**Caenorhabditis elegans CELE_F11E6.7, CID domain-containing protein [Q9XVR0]**

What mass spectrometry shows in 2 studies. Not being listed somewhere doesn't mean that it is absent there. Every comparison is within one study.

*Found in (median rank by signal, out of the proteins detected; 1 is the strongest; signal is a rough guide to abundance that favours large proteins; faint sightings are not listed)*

- young adult  rank 3500 of 5400 (1 study)

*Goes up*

- 1-day-old adult Caenorhabditis elegans sek-1 mutant worms; cisplatin (300 ug/ml, 6 h) vs untreated, in sek-1 mutants: 1.5× (n=4)

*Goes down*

- whole adult Caenorhabditis elegans worms fed E. coli HT115; tif-1A RNAi vs control RNAi at adult day 12: 1.7× (n=5)